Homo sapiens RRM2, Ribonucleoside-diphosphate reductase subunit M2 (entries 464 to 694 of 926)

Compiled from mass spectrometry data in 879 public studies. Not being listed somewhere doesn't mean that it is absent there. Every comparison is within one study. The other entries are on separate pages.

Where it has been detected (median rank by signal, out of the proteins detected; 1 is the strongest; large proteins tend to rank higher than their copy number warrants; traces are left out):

- VL-17A cells; no. 4100 of 6100 (1 study)
- iPSC-derived macrophages; no. 4500 of 7200 (2 studies, 3400 to 5600)
- microglia; no. 4900 of 7200 (1 study)
- lung endothelial cells; no. 5400 of 8500 (1 study)
- iPSC-derived neuronal cells; no. 5300 of 7600 (1 study)
- cardiac endothelial cells; no. 5800 of 8400 (1 study)
- liver endothelial cells; no. 5900 of 8400 (1 study)

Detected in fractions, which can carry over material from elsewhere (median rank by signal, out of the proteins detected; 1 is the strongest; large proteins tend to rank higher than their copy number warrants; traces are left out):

- neuroblastoma xenograft, plasma membrane; no. 350 of 4300 (1 study)
- BEAS-2B cells, cytoplasm; no. 400 of 3800 (1 study)
- IMR-90 cells, soluble fraction; no. 730 of 7100 (1 study)
- HCT116 cells, cytoplasm; no. 450 of 2700 (1 study)
- HEK293F cells, cytosol; no. 470 of 2900 (1 study)
- HEK293F cells, cytoplasm; no. 730 of 5700 (1 study)
- colorectal cancer organoids, culture medium; no. 600 of 3700 (1 study)
- H522 cells, culture medium; no. 350 of 1300 (1 study)
- HEK293 cells, cytosol; no. 660 of 3500 (1 study)
- K562 cells, NP-40-soluble fraction; no. 880 of 5400 (1 study)
- fibroblasts, cytosol; no. 950 of 6100 (1 study)
- HEK293T cells, lysosomes; no. 640 of 2600 (1 study)
- fibroblasts, cytosol (Homo sapiens with Murine respirovirus); no. 960 of 5900 (1 study)
- BLaER1 cells, chromatin; no. 880 of 4800 (1 study)
- T128 cells, cell surface; no. 670 of 2800 (1 study)
- MIA PaCa-2 cells, culture medium; no. 680 of 2500 (1 study)
- Jurkat cells, extracellular vesicles; no. 920 of 4100 (2 studies, 680 to 1200)
- Huh7 cells, cytoplasm; no. 1100 of 5700 (1 study)
- LS1034 cells, culture medium; no. 1300 of 5700 (1 study)
- 16HBE14o- cells, microvesicles (Homo sapiens with Mycobacteroides abscessus); no. 1300 of 4500 (1 study)
- SW480 cells, culture medium; no. 1400 of 5100 (1 study)
- HEK293 cells, soluble fraction; no. 1300 of 4300 (1 study)
- LAPC-4 cells, extracellular vesicles; no. 1500 of 5600 (1 study)
- SK-N-BE(2)-C cells, plasma membrane; no. 1500 of 4900 (1 study)

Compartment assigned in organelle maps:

- cytosol; U2OS cells, Flp-In 293 cells, SGBS preadipocytes

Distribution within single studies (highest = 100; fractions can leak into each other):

- LCC2 cells 100, HCC1954 cells 85, MCF7 cells 66, HCC70 cells 62, down to HCC1569 cells 42
- BT-20 cells 100, SUM149PT cells 82, CAL-51 cells 69, MDA-MB-157 cells 62, down to HCC1419 cells 39
- MDA-MB-453 cells 100, MDA-MB-468 cells 92, MDA-MB-231 cells 73, BT-549 cells 70, down to SUM185PE cells 39
- induced pluripotent stem cells 100, embryoid bodies 75, foreskin fibroblasts 50
- RKO cells 100, induced pluripotent stem cells 50, HT-29 cells 43
- embryonic stem cells 100, foreskin fibroblasts 59, embryoid bodies 57
- embryonic stem cells 100, foreskin fibroblasts 57, embryoid bodies 46
- MDA-MB-415 cells 100, BT-20 cells 95, MCF7 cells 54, HCC1937 cells 16, down to T47D cells 2
- SD-1 cells 100, PL-21 cells 76, U-937 cells 74, RS4;11 cells 72, down to MM1 cells 16
- SK-MEL-1 cells 100, SK-MEL-3 cells 98, SH-4 cells 95, G-361 cells 27, down to A375 cells 15
- COR-L24 cells 100, TT cells 54, SU.86.86 cells 47, KYSE-270 cells 25
- HFE cells 100, NUGC cells 59, MKN cells 38
- fractions of trophectoderm stem cells: whole 100, extracellular vesicles 25
- Jurkat cells 100, CAL-33 cells 71, HEK293T cells 61, SK-N-AS cells 39
- HLF cells 100, HLE cells 96, SNU-387 cells 58, PH5CH hepatocytes 49, down to Hep3B cells 24
- LPS141 cells 100, NCI-H2030 cells 88, BLM cells 83, SK-MEL-147 cells 46, down to NCI-H1975 cells 23
- PANC-1 cells 100, HPAC cells 94, MIA PaCa-2 cells 51, Panc 10.05 cells 45, down to SW1990 cells 29
- Jurkat cells 100, K562 cells 87, U2OS cells 71, HEK293 cells 65, down to LNCaP cells 5
- HLF cells 100, HLE cells 97, PH5CH-LTm cells 66, PH5CM-LTb1 cells 61, down to Hep3B cells 25
- NCI-H23 cells culture medium 100, NCI-H1975 cells culture medium 52, NCI-H1437 cells culture medium 29
- PANC-1 cells 100, PANC-1 and stellate cell co-culture 74
- PANC-1 cells 100, PANC-1 and stellate cell co-culture 69
- IGROV1 cells 100, ES-2 cells 87, NIH:OVCAR-3 cells 69, JHOC-5 cells 62, down to KURAMOCHI cells 19
- fractions of neural stem cells: cytosol 100, whole 87, nucleus 21
- K562 cells 100, NOMO-1 cells 57, MOLM-16 cells 47
- fractions of MDA-MB-231 cells: motile vesicles 100, blebbisomes 88, large extracellular vesicles 72, small extracellular vesicles 40

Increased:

- 22Rv1 prostate cancer cells vs benign RWPE-1 cells, both in MEM — human 22Rv1 prostate cancer cells vs human RWPE-1 benign prostate epithelial cells — 1.7-fold (n=3)
- dBET6-resistant vs parental — human A1847 ovarian cancer cells — 1.5-fold (n=4)
- thalidomide-degrader-resistant vs parental — human A1847 ovarian cancer cells — 1.7-fold (n=4)
- gemcitabine (20 nM, 24 h) vs untreated — human A375 melanoma cells — 1.8-fold (n=3)
- riboflavin-deficient vs 1 µM riboflavin medium, 96 h — human A375 melanoma cells — 1.5-fold (n=5)
- CR-1-31-B (10 nM, 36 h) vs DMSO — human A375 melanoma cells — 6.4-fold (n=4)
- CR-1-31-B (10 nM, 36 h) vs DMSO — BRAF-inhibitor-resistant human A375R melanoma cells selected with PLX4032 — 3.9-fold (n=4)
- adrenocortical tumour vs normal adrenal tissue — adrenal gland tissue from children — 1.7-fold (n=32)
- EBV infection (2 days) vs uninfected — primary B cells isolated from human peripheral blood and cultured — 1.6-fold (n=3)
- EBV infection (4 days) vs uninfected — primary B cells isolated from human peripheral blood and cultured — 9.6-fold (n=3)
- EBV infection (7 days) vs uninfected — primary B cells isolated from human peripheral blood and cultured — 9.2-fold (n=3)
- EBV infection (14 days) vs uninfected — primary B cells isolated from human peripheral blood and cultured — 10-fold (n=3)
- EBV infection (28 days) vs uninfected — primary B cells isolated from human peripheral blood and cultured — 11-fold (n=3)
- triple-negative breast tumor vs matched adjacent non-tumor tissue — surgically resected breast tissue from patients with triple-negative breast cancer — 2-fold (n=9)
- BT-549 triple-negative breast cancer cells vs non-tumorigenic MCF-10A cells — human BT-549 breast cancer cells vs human MCF-10A breast epithelial cells — 2.6-fold (n=9)
- abacavir (35 µM, 48 h) vs untreated — human C1R.B*57:01 B-lymphoblastoid cells — 1.5-fold (n=3)
- 96 h after BCR stimulation vs before stimulation — primary chronic lymphocytic leukemia B cells from peripheral blood of patients, cultured ex vivo — quantified only in 96 h (n=6)
- colorectal cancer tumor vs adjacent normal tissue — colon tissue from colorectal cancer patients — 1.8-fold (n=45)
- colorectal cancer vs adenoma — colorectal carcinoma tissue vs colorectal adenoma tissue — 1.9-fold (n=30)
- 3D bioreactor vs 2D plate culture, exomeres — conditioned medium of human DiFi colorectal cancer cells — 4.7-fold (n=3)
- late basophilic stage vs proerythroblast/early basophilic stage — FACS-sorted erythroid cells from in vitro differentiation of human CD34+ hematopoietic stem and progenitor cells — 1.7-fold (n=4)
- polychromatophilic stage vs late basophilic stage — FACS-sorted erythroid cells from in vitro differentiation of human CD34+ hematopoietic stem and progenitor cells — 1.5-fold (n=4)
- neoplastic parenchyma vs histologically healthy acinar parenchyma — microdissected parenchymal regions of pancreas from pancreatic ductal adenocarcinoma patients — 2.9-fold (n=9)
- Sendai virus (8 h) vs uninfected — human fibroblast cells — 1.4-fold (n=2)
- heat shock vs control — crude chromatin fraction of human HEK293 cells — 2.3-fold (n=3)
- heat shock followed by recovery vs control — crude chromatin fraction of human HEK293 cells — 3.4-fold (n=3)
- COX6B1 knockout vs wild type — human HEK293 cells — 1.8-fold (n=3)
- ATP5F1B knockout vs wild type — human HEK293 cells — 1.5-fold (n=3)
- MLN4924 (2 µM, 24 h) vs DMSO — human HEK293T cells — 1.9-fold (n=3)
- MG132 vs DMSO in complete medium — human HEK293T cells — 2.7-fold (n=4)
- MLN4924 vs DMSO in complete medium — human HEK293T cells — 3-fold (n=4)
- MG132 vs DMSO in cysteine-free medium — human HEK293T cells — 3.4-fold (n=4)
- MLN4924 vs DMSO in cysteine-free medium — human HEK293T cells — 2.8-fold (n=4)
- day 11 vs day 7 of culture — human hematopoietic stem cells cultured ex vivo — 2-fold (n=4)
- HNF4A DNA-binding domain deletion vs wild type, at day 16 — immature hepatocytes (day 16 of differentiation) derived from human embryonic stem cells — 2-fold (n=4)
- HCMV infection (48 h) vs mock, in wild-type cells — human HFF-1 foreskin fibroblasts — 4.8-fold (n=4)
- HCMV infection (72 h) vs mock, in wild-type cells — human HFF-1 foreskin fibroblasts — 8.3-fold (n=4)
- HCMV infection (48 h) vs mock, in ZAP knockout cells — human HFF-1 foreskin fibroblasts — 4.2-fold (n=4)
- HCMV infection (72 h) vs mock, in ZAP knockout cells — human HFF-1 foreskin fibroblasts — 5.6-fold (n=4)
- monkeypox virus infection (12 h) vs mock infection (12 h) — human HFF-1 foreskin fibroblast cells — 6.1-fold (n=5)
- MVA infection (4 h) vs mock-infected — human HFFF-TERT telomerase-immortalised foreskin fibroblasts — 1.3-fold (n=2)
- fludarabine (2.8 µM, 24 h) vs DMSO in sensitive cells — human HG-3 chronic lymphocytic leukaemia cells, fludarabine-resistance model 1 (intermittent EC50 exposure) — 1.7-fold (n=4)
- fludarabine (2.8 µM, 24 h) vs DMSO in sensitive cells — human HG-3 chronic lymphocytic leukaemia cells, fludarabine-resistance model 2 (continuous EC50 exposure) — 1.8-fold (n=4)
- fludarabine (2.8 µM, 24 h) vs DMSO in sensitive cells — human HG-3 chronic lymphocytic leukaemia cells, fludarabine-resistance model 3 (doubling exposure) — 1.9-fold (n=4)
- elesclomol with CuCl2 vs vehicle (DMSO) — human HT-1080 fibrosarcoma cells — 1.3-fold (n=3)
- NCGC-6782 (1 µM, 24 h) vs DMSO — human HT-1080 cells — 1.9-fold (n=4)
- 6 h (S phase) vs 0 h after release from palbociclib arrest — human hTERT-RPE-1 cells synchronised with palbociclib — 2.7-fold (n=2)
- 10 h (G2) vs 0 h after release from palbociclib arrest — human hTERT-RPE-1 cells synchronised with palbociclib — 4.4-fold (n=2)
- 15 h (M/early G1) vs 0 h after release from palbociclib arrest — human hTERT-RPE-1 cells synchronised with palbociclib — 3.6-fold (n=2)
- day 1 vs day 0 of neuronal differentiation — H9 human embryonic stem cells differentiating into induced neurons by NGN2 induction — 1.4-fold (n=2)
- day 40 neurons vs undifferentiated iPSCs — human iPSC-derived NGN2-induced glial-free excitatory neurons (igNeurons) differentiated from iPSCs — 7.6-fold (n=3)
- iPSC 201B7 vs parental dermal fibroblasts — human induced pluripotent stem cells 201B7 vs human dermal fibroblasts HDF1388 in culture — 6.7-fold (n=3)
- JC polyomavirus infection (day 14) vs mock infection — small extracellular vesicles from the supernatant of human iPSC-derived astrocytes — quantified only in JCPyV D14 (n=4)
- JC polyomavirus infection (day 21) vs mock infection — small extracellular vesicles from the supernatant of human iPSC-derived astrocytes — quantified only in JCPyV D21 (n=4)
- JC polyomavirus infection (day 28) vs mock infection — small extracellular vesicles from the supernatant of human iPSC-derived astrocytes — quantified only in JCPyV D28 (n=4)
- passage 0 vs day 17 of differentiation — human induced pluripotent stem cells differentiated into keratinocytes in culture — 1.6-fold (n=5)
- pitavastatin plus GGPP vs pitavastatin alone, in BRAF-inhibitor resistant cells — human K029A melanoma cells — 2.1-fold (n=3)
- ATP6V1E1 knockdown vs non-targeting control — lysosomes isolated by Lyso-IP from human K562 CRISPRi cells (total lysosomal extract) — 2.2-fold (n=3)
- lymphocyte-rich hepatocellular carcinoma vs adjacent normal tissue — formalin-fixed paraffin-embedded liver tissue from patients with hepatocellular carcinoma — 1.8-fold (n=13)
- squamous cell carcinoma vs adenocarcinoma — early-stage non-small cell lung cancer tumours — 1.4-fold (n=32)
- large cell carcinoma vs adenocarcinoma — early-stage non-small cell lung cancer tumours — 1.5-fold (n=22)
- large cell neuroendocrine carcinoma vs adenocarcinoma — early-stage non-small cell lung cancer tumours — 1.8-fold (n=10)
- classical Hodgkin lymphoma cells vs germinal centre B cells — laser-microdissected cells from FFPE lymph node tissue of a patient with composite lymphoma — 5.1-fold (n=4, technical repeats)
- classical Hodgkin lymphoma cells vs small lymphocytic lymphoma cells — laser-microdissected cells from FFPE lymph node tissue of a patient with composite lymphoma — quantified only in cHL (n=4, technical repeats)
- Melbourne Medium vs conventional DMEM, both in 2D culture — human MCF-7 breast cancer cells — 1.9-fold (n=4)
- cisplatin-resistant vs cisplatin-sensitive — human MDA-MB-231 triple-negative breast cancer cells — 1.6-fold (n=3)
- cisplatin-resistant vs cisplatin-sensitive — human MDA-MB-231 triple-negative breast cancer cells — 1.8-fold (n=3)
- Melbourne Medium vs conventional DMEM, both in 2D culture — human MDA-MB-231 breast cancer cells — 2.4-fold (n=4)
- actinomycin D (18 h) vs untreated — human MDA-MB-231 breast cancer cells — 2.4-fold (n=5)
- CX-5461 (18 h) vs untreated — human MDA-MB-231 breast cancer cells — 2.9-fold (n=5)
- TR-57 (150 nM, 48 h) vs DMSO vehicle — human MDA-MB-231 triple-negative breast cancer cells — 2.9-fold (n=11)
- MDA-MB-231 triple-negative breast cancer cells vs non-tumorigenic MCF-10A cells — human MDA-MB-231 breast cancer cells vs human MCF-10A breast epithelial cells — 3.3-fold (n=9)
- CD44 siRNA knockdown vs control — human MDA-MB-468 breast cancer cells — 1.4-fold (n=3)
- 3 nM carfilzomib (16 h) vs DMSO — human OPM2 multiple myeloma cells — 2-fold (n=3)
- sotorasib plus JWJ-01-306 vs sotorasib alone (5 days) — human pancreatic ductal adenocarcinoma cells — 1.6-fold (n=3)
- 5 uM brequinar (24 h) vs DMSO — human PaTu-8902 pancreatic cancer cells — 1.5-fold (n=3)
- PC3 prostate cancer cells vs benign RWPE-1 cells, both in MEM — human PC3 prostate cancer cells vs human RWPE-1 benign prostate epithelial cells — 5-fold (n=3)
- fragile X syndrome vs control — neurons differentiated from human pluripotent stem cells — quantified only in FXS (n=4)
- STAU1 knockdown vs control — human RD embryonal rhabdomyosarcoma cells — 3.8-fold (n=3)
- 48 h after enzymatic dissociation vs undissociated monolayer — human induced pluripotent stem cell-derived retinal pigment epithelium monolayers — 2.7-fold (n=3)
- palbociclib alone (enlarged) vs palbociclib plus Torin1 for 6 days — human RPE1 cells arrested in G1 with palbociclib — 24-fold (n=3)
- enlarged cells vs contact-inhibited cells, both in palbociclib for 6 days — human RPE1 cells arrested in G1 with palbociclib — 12-fold (n=3)
- VZV infection (48 h) vs uninfected — human SK-N-BE2 neuroblastoma cells — 2.2-fold (n=12)
- VZV infection (22 h) vs uninfected — human SK-N-BE2 neuroblastoma cells — 3.4-fold (n=4)
- VZV infection (30 h) vs uninfected — human SK-N-BE2 neuroblastoma cells — 3.4-fold (n=4)
- MZ1-resistant vs parental — human SUM159 breast cancer cells — 2.7-fold (n=4)
- chemotherapy vs DMSO — human SW620 colorectal adenocarcinoma cells expressing HLA-A*03:01 — 2.1-fold (n=3)
- TNF plus cycloheximide (24 h) vs before treatment — culture supernatant of human THP-1 cells — 2.1-fold (n=4)
- MVA infection (4 h) vs mock-infected (4 h) — PMA-differentiated human THP-1 macrophages — 3.4-fold (n=2)
- MVA infection (12 h) vs mock-infected (12 h) — PMA-differentiated human THP-1 macrophages — 4.4-fold (n=2)
- MVA infection with cytosine arabinoside (12 h) vs mock-infected (12 h) — PMA-differentiated human THP-1 macrophages — 4.6-fold (n=2)
- DON vs untreated — human U1 promonocytic cells latently infected with HIV-1 — 1.8-fold (n=3)
- DON plus prostratin vs untreated — human U1 promonocytic cells latently infected with HIV-1 — 1.6-fold (n=3)
- temozolomide for 3 days vs untreated — human U251 glioblastoma cells under continuous temozolomide treatment — 2.7-fold (n=5)
- temozolomide for 6 days vs untreated — human U251 glioblastoma cells under continuous temozolomide treatment — 2.4-fold (n=5)
- temozolomide for 10 days vs untreated — human U251 glioblastoma cells under continuous temozolomide treatment — 1.6-fold (n=5)
- temozolomide for 21 days vs untreated — human U251 glioblastoma cells under continuous temozolomide treatment — 1.8-fold (n=5)
- DON vs untreated — human U937 promonocytic cells — 1.8-fold (n=3)
- DON plus prostratin vs untreated — human U937 promonocytic cells — 1.6-fold (n=3)
- apalutamide vs vehicle control — human VCaP prostate cancer cells — 1.6-fold (n=2)

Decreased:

- 6 Gy irradiation (48 h) vs untreated, in PBRM1 knockout cells — human 1BR3-hTERT immortalized fibroblasts — 5-fold (n=2)
- A922500 (DGAT1 inhibitor, 72 h) vs untreated — human A375 melanoma cells — 2.1-fold (n=3)
- tunicamycin vs untreated, in parental cells — human A375 melanoma cells — quantified only in parental untreated (n=3, technical repeats)
- 6-thioguanine vs untreated, in parental cells — human A375 melanoma cells — quantified only in parental untreated (n=3, technical repeats)
- gemcitabine plus JNK-IN-8 vs gemcitabine alone — human A375 melanoma cells — 3.6-fold (n=3)
- vemurafenib (24 h) vs untreated — human A375 melanoma cells — quantified only in untreated (n=3)
- riboflavin-deficient vs 1 µM riboflavin medium, 144 h — human A375 melanoma cells — 1.5-fold (n=5)
- gefitinib (24 h) vs untreated, both with control siRNA — human A431 epidermoid carcinoma cells — 1.4-fold (n=3)
- gefitinib (48 h) vs untreated, both with control siRNA — human A431 epidermoid carcinoma cells — 1.8-fold (n=3)
- gefitinib (48 h) vs untreated, both with BCL6 siRNA — human A431 epidermoid carcinoma cells — 1.5-fold (n=3)
- NS1 G184R vs NS1 G184 virus (F103/M106 background) — human A549 cells — 1.9-fold (n=6)
- NS1 G184R vs NS1 G184 virus (dsRNA-binding mutant, F103/M106 background) — human A549 cells — 1.6-fold (n=6)
- RTCB knockout vs non-targeting control, both pre-treated with interferon alpha — human A549 lung adenocarcinoma cells pre-treated with interferon alpha — 2.6-fold (n=4)
- bleomycin (60 ug/mL, 72 h) vs DMSO control — human A549 lung adenocarcinoma cells — quantified only in DMSO control (n=5)
- dexamethasone (1 µM, 48 h) vs untreated — human A549 lung adenocarcinoma cells — 2.4-fold (n=4)
- influenza A virus infection (18 h) vs mock — human A549 cells — 1.9-fold (n=3)
- cisplatin vs dimethylformamide vehicle — human A549 lung carcinoma cells — 1.5-fold (n=5)
- tubercidin vs DMSO, SARS-CoV infected — human A549-ACE2 cells — 2-fold (n=4)
- tubercidin vs DMSO, SARS-CoV-2 infected — human A549-ACE2 cells — 2.3-fold (n=4)
- 3D culture vs 2D adherent culture, control shGFP cells — human A673 Ewing sarcoma cells — 1.6-fold (n=3)
- doxycycline-induced EWSR1-FLI1 knockdown vs untreated — human A673 Ewing sarcoma cells with doxycycline-inducible EWSR1-FLI1 shRNA — 2.4-fold (n=3)
- LPS (24 h) vs untreated — differentiated polarized monolayers of human ARPE-19 cells — 1.5-fold (n=3)
- MitoQ vs untreated — human BE(2)-C MYCN-amplified neuroblastoma cells — 2.8-fold (n=3)
- MitoQ plus DPI vs untreated — human BE(2)-C MYCN-amplified neuroblastoma cells — 1.8-fold (n=3)
- 24 h after induction vs uninduced, both DMSO vehicle — chromatin fraction of human BLaER1 cells — 1.8-fold (n=3)
- c9+FTLD-TDP vs healthy control — brain tissue from human donors — 1.6-fold (n=10)
- prototypic OROV BeAn infection vs mock — brain organoids derived from human induced pluripotent stem cells — 1.6-fold (n=3)
- tazemetostat vs DMSO, wild-type HIV-1 infection — human CD4+ T cells infected in vitro with wild-type HIV-1 — 3.3-fold (n=6)
- TWS119 (7 µmol/L) vs DMSO — chronically stimulated human primary CD8+ T cells expanded in culture — 3.1-fold (n=3)
- day 25 vs day 0 of differentiation — human cerebral organoids derived from stem cells — 1.7-fold (n=4)
- day 43 vs day 0 of differentiation — human cerebral organoids derived from stem cells — 1.6-fold (n=4)
- day 70 vs day 0 of differentiation — human cerebral organoids derived from stem cells — 2-fold (n=4)
- day 120 vs day 0 of differentiation — human cerebral organoids derived from stem cells — 2.3-fold (n=4)
- doxycycline-induced EWSR1-FLI1 knockdown vs untreated — human CHLA-10 Ewing sarcoma cells with doxycycline-inducible EWSR1-FLI1 shRNA — 1.9-fold (n=3)
- 1 µM Compound X (18 h) vs DMSO vehicle — primary human intrahepatic cholangiocytes grown in culture — 1.7-fold (n=3)
- 3 µM Compound X (18 h) vs DMSO vehicle — primary human intrahepatic cholangiocytes grown in culture — 2-fold (n=3)
- interferon gamma (600 ng/ml, 48 h) vs DMSO vehicle control — colorectal cancer patient-derived organoid cells expanded in culture — 3.7-fold (n=3)
- cortical organoids (IDMA medium) vs undifferentiated iPSCs — 10-week cortical organoids differentiated from human induced pluripotent stem cells vs human induced pluripotent stem cells (UCLiOO017-A-1 line) — 4.7-fold (n=3)
- everolimus vs DMSO — CT5-3hTERT cancer-associated fibroblast spheroids — 7-fold (n=3)
- luminespib vs DMSO — CT5-3hTERT cancer-associated fibroblast spheroids — 4.1-fold (n=3)
- omipalisib vs DMSO — CT5-3hTERT cancer-associated fibroblast spheroids — 5.9-fold (n=3)
- 17-AAG vs DMSO, in wild-type cells — human cultured cell line — 2.6-fold (n=3)
- 17-AAG vs DMSO, in CHIP knockout cells — human cultured cell line — 3.7-fold (n=3)
- covalent PIN1 inhibitor CL41 vs DMSO — cultured human cells — 1.4-fold (n=2)
- Torin plus ATR inhibitor vs Torin alone — cultured human cells (FamC set) — 1.7-fold (n=4)
- Torin plus ATR inhibitor vs Torin alone — cultured human cells (FamB set) — 2.4-fold (n=4)
- FBL knockdown vs scrambled control, 48 h — cultured human cells — 1.5-fold (n=3)
- FBL knockdown vs scrambled control, 96 h — cultured human cells — 2-fold (n=3)
- 14 days of differentiation (PBS) vs undifferentiated — human neural stem cells differentiated in culture for 14 days vs human neural stem cells in culture — 2.9-fold (n=3)
- miR-195-5p mimic vs negative control mimic — human DLD-1 colorectal cancer cells — 1.7-fold (n=3)
- miR-497-5p mimic vs negative control mimic — human DLD-1 colorectal cancer cells — 1.9-fold (n=3)
- GC7 vs untreated — human DU145 prostate cancer cells — 1.9-fold (n=3)
- embryoid body differentiation vs undifferentiated stem cells — embryoid bodies differentiated from human H9 embryonic stem cells vs human H9 embryonic stem cells — 1.8-fold (n=3)
- embryoid body differentiation vs undifferentiated stem cells — embryoid bodies differentiated from human HS980 embryonic stem cells vs human HS980 embryonic stem cells — 2.2-fold (n=3)
- orthochromatic stage vs polychromatophilic stage — FACS-sorted erythroid cells from in vitro differentiation of human CD34+ hematopoietic stem and progenitor cells — 5.6-fold (n=4)
- doxycycline-induced EWSR1-FLI1 knockdown vs untreated — human EW-22 Ewing sarcoma cells with doxycycline-inducible EWSR1-FLI1 shRNA — 3.6-fold (n=3)
- doxycycline-induced EWSR1-ERG knockdown vs untreated — human EW-3 Ewing sarcoma cells with doxycycline-inducible EWSR1-ERG shRNA — 2.1-fold (n=3)
- 10 uM niclosamide vs DMSO — human foreskin fibroblasts (HFF) — 2.8-fold (n=3, technical repeats)
- HSV-1 infection 72 h vs 0 h — human gingival fibroblasts cultured in vitro — 1.5-fold (n=3)
- 5 µM DDI199 (48 h) vs untreated — patient-derived GNS166 glioma stem cells — 6-fold (n=3)
- 5 µM FRB44 vs untreated — patient-derived GNS166 glioma stem cells cultured as adherent neural stem cell cultures — 5.1-fold (n=4)
- 5 µM FRB56 vs untreated — patient-derived GNS166 glioma stem cells cultured as adherent neural stem cell cultures — 4-fold (n=4)
- YRDC knockdown vs control knockdown, both in high threonine medium — human GSC456 glioblastoma stem cells — 1.5-fold (n=4)
- NUP58 hypomorphic mutant clones vs empty vector control, both early passage — human HAP1 cells — 1.5-fold (n=3)
- NAA35 knockout vs wild type — human HAP1 cells — quantified only in wild type (n=4)
- gefitinib-resistant HCC827/GR vs parental HCC827 — human HCC827 lung adenocarcinoma cells — 3.3-fold (n=3)
- miR-195-5p mimic vs negative control mimic — human HCT116 colorectal cancer cells — 2.2-fold (n=3)
- miR-497-5p mimic vs negative control mimic — human HCT116 colorectal cancer cells — 2.7-fold (n=3)
- BI03058451 (1 µM, 24 h) vs DMSO — human HEK293 cells — 1.5-fold (n=3)
- cycloheximide (100 µg/ml, 24 h) vs DMSO — human HEK293 cells — 1.3-fold (n=3)
- CC-885 (1 µM, 24 h) vs DMSO — human HEK293 cells — 1.3-fold (n=3)
- DMAC1 knockout vs wild type — human HEK293T cells — 1.6-fold (n=3)
- 15 µM BI8626 (24 h) vs DMSO vehicle — human HEK293T cells — 1.8-fold (n=4)